Title: Bacteroides thetaiotaomicron uxuA – Mannonate dehydratase [Q8A7U2]

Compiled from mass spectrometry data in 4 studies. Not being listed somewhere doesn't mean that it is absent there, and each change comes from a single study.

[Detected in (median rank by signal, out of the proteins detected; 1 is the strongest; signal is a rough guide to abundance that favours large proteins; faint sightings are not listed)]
cultured cells	#650 of 1900 (4 studies, 350 to 840)
cultured cells (Bacteroides thetaiotaomicron with Agathobacter rectalis)	#660 of 2000 (1 study)

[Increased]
Bacteroides thetaiotaomicron VPI-5482 cultures in minimal medium; egg-white protein vs glucose as sole carbon source: 2.3× (n=3)
Bacteroides thetaiotaomicron VPI-5482 cultures in minimal medium; mucin vs glucose as sole carbon source: 2.9× (n=3)
Bacteroides thetaiotaomicron VPI-5482 cultures in minimal medium; soy protein vs glucose as sole carbon source: 2.3× (n=3)
Bacteroides thetaiotaomicron VPI-5482 cultures in minimal medium; yeast protein vs glucose as sole carbon source: 2.3× (n=3)